**Rattus norvegicus Tpd52l2 (Tumor protein D54)**

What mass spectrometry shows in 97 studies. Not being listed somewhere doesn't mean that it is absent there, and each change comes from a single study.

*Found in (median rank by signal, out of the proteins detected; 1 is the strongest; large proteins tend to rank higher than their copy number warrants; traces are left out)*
* heart primordium	rank 600 of 7200 (1 study)
* RCS cells	rank 440 of 3400 (1 study)
* INS-1E cells	rank 610 of 6300 (2 studies, 480 to 740)
* primitive heart tube	rank 780 of 7100 (1 study)
* PC12 cells	rank 620 of 3600 (3 studies, 270 to 640)
* astrocytes	rank 660 of 3700 (1 study)
* spinal dorsal horn	rank 450 of 1700 (1 study)
* INS-1 832/13 cells	rank 670 of 3200 (1 study)
* submandibular gland	rank 850 of 4700 (1 study)
* spinal cord	rank 930 of 5500 (4 studies, 520 to 1500)
* primary hepatocytes	rank 590 of 2200 (1 study)
* lateral septum	rank 810 of 3800 (1 study)
* spleen	rank 680 of 2600 (1 study)
* cultured neuronal cells	rank 1100 of 6300 (1 study)
* lung	rank 1100 of 5100 (3 studies, 730 to 1300)
* cardiomyocytes	rank 940 of 4000 (3 studies, 780 to 1300)
* kidney tubules	rank 1200 of 5900 (1 study)
* INS-1 cells	rank 1100 of 5000 (1 study)
* left atrium	rank 1200 of 5600 (1 study)
* right atrium	rank 1200 of 5700 (1 study)
* glomerulus	rank 1300 of 6200 (1 study)
* cardiac fibroblasts	rank 870 of 2800 (1 study)
* bone marrow mesenchymal stromal cells	rank 1400 of 7300 (1 study)
* neurointermediate lobe of pituitary	rank 1500 of 7400 (2 studies, 1000 to 1900)
* kidney	rank 1100 of 4000 (6 studies, 960 to 1600)
* cerebellum molecular layer	rank 1300 of 5100 (1 study)
* prostate	rank 1100 of 3900 (1 study)
* trigeminal ganglion	rank 1300 of 4800 (1 study)
* left ventricle	rank 1300 of 5400 (1 study)
* C6 cells	rank 680 of 1300 (1 study)
* visual cortex	rank 830 of 1900 (1 study)
* hippocampus	rank 1200 of 4200 (10 studies, middle half 1000 to 1400)
* cerebellar white matter	rank 1400 of 4900 (1 study)
* ovary	rank 970 of 2400 (1 study)
* right ventricle	rank 1500 of 5300 (1 study)
* thymus	rank 1300 of 3800 (1 study)
* heart ventricle	rank 970 of 2100 (1 study)
* cortical neurons	rank 1200 of 3300 (2 studies)
* cerebral cortex	rank 1300 of 3900 (1 study)
* brain	rank 1100 of 2800 (7 studies, 880 to 1500)
* cardiomyocyte-neuron co-culture	rank 1100 of 2500 (1 study)
* neocortex	rank 1300 of 3300 (1 study)
* medial amygdala	rank 1500 of 4500 (1 study)
* atrial cardiomyocytes	rank 1600 of 4400 (1 study)
* Sertoli cells	rank 1600 of 4400 (1 study)
* heart	rank 1300 of 3200 (10 studies, middle half 1200 to 1700)
* liver	rank 1400 of 3400 (11 studies, middle half 1300 to 1900)
* NR8383 macrophages	rank 920 of 1300 (1 study)
* medial prefrontal cortex	rank 1700 of 4500 (1 study)
* nucleus accumbens	rank 2000 of 5900 (2 studies, 1900 to 2100)
* cochlea	rank 1200 of 2000 (1 study)
* skeletal muscle	rank 1600 of 3400 (1 study)
* testis	rank 1600 of 3000 (4 studies, 1300 to 1900)
* frontal cortex	rank 2300 of 5800 (2 studies, 1600 to 2900)
* heart left ventricle	rank 1800 of 3300 (4 studies, 1300 to 1800)
* NR8383 cells	rank 2700 of 6000 (1 study)
* oligodendrocyte precursor cells	rank 2300 of 3400 (1 study)
* spermatocytes	rank 3000 of 4300 (1 study)

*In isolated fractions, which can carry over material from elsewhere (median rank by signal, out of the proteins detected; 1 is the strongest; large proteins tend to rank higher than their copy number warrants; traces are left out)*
* brain, synaptic vesicles	rank 190 of 3200 (1 study)
* INS-1E cells, cytoplasm	rank 470 of 6800 (1 study)
* L6 myoblasts, membranes	rank 830 of 6200 (1 study)
* INS-1E cells, membranes	rank 1400 of 9300 (1 study)
* hippocampus, synaptoneurosomes	rank 1000 of 3800 (1 study)
* INS-1E cells, nucleus	rank 2800 of 9300 (1 study)

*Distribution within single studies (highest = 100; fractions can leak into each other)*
* spleen 100, kidney 67, lung 55, brain 54, down to testis 28
* fractions of INS-1E cells: cytoplasm 100, whole 37, membranes 16, nucleus 5

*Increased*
* angiotumoroid (tumor cells plus microvascular fragments) vs microvascular fragment spheroid [angiotumoroids of primary rat breast tumor cells co-cultured with adipose-derived microvascular fragments in low-attachment culture vs spheroids of rat adipose-derived microvascular fragments grown in low-attachment culture]: 1.5x (n=4)
* pork protein diet vs casein diet [liver of male Sprague-Dawley rats]: 1.6x (n=10)

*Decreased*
* 1 day of differentiation vs undifferentiated myoblasts [membrane-enriched fraction of rat L6 myoblast cell line differentiated into myotubes]: 1.3x (n=3)
* 3 days of differentiation vs undifferentiated myoblasts [membrane-enriched fraction of rat L6 myoblast cell line differentiated into myotubes]: 1.6x (n=3)
* 7-day myotubes vs undifferentiated myoblasts [membrane-enriched fraction of rat L6 myoblast cell line differentiated into myotubes]: 1.8x (n=3)
* 3D spheroid culture vs 2D monolayer culture [primary cells from DMBA-induced mammary tumours of female Wistar rats, expanded in culture]: 1.6x (n=5)

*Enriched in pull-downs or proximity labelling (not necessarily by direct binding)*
* wild-type 14-3-3 pull-down vs K49E mutant 14-3-3 pull-down, both with vehicle [GST-14-3-3 epsilon pull-downs from cortical neuron lysate of embryonic rats]: quantified only in WT vehicle (n=3)

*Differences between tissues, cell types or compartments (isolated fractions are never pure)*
* synaptic vesicle fraction vs synaptosome fraction [Rattus norvegicus brain]: 1.6x higher (n=3)
* brain vs liver [Rattus norvegicus]: 1.9x higher (n=3)
* C6 glioma cells vs astrocytes [Rattus norvegicus]: 1.5x lower (n=11)
* defect callus with scaffold vs contralateral bone, diabetic rats, 21 days [femoral bone tissue of rats]: 1.6x higher (n=4)
* cytoplasm vs total lysate [Rattus norvegicus INS-1E cells]: 1.7x higher (n=3)
* membrane fraction vs total lysate [Rattus norvegicus INS-1E cells]: 2.7x lower (n=3)
* nucleus vs total lysate [Rattus norvegicus INS-1E cells]: 7.2x lower (n=3)

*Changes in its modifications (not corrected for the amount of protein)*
* S12 phosphorylation (Q6PCT3): hyperosmotic stress vs untreated [differentiated rat L6 myotubes]: 4.3x higher (n=3)
* S180 phosphorylation (Q6PCT3): DNP vs untreated [differentiated rat L6 myotubes]: 2.6x lower (n=4)
* S180 phosphorylation (Q6PCT3): hyperosmotic stress vs untreated [differentiated rat L6 myotubes]: 2.3x lower (n=3)
* S206 phosphorylation (Q6PCT3): hyperosmotic stress vs untreated [differentiated rat L6 myotubes]: 4.3x higher (n=3)
* T177 phosphorylation (Q6PCT3): hyperosmotic stress vs untreated [differentiated rat L6 myotubes]: 2.4x lower (n=3)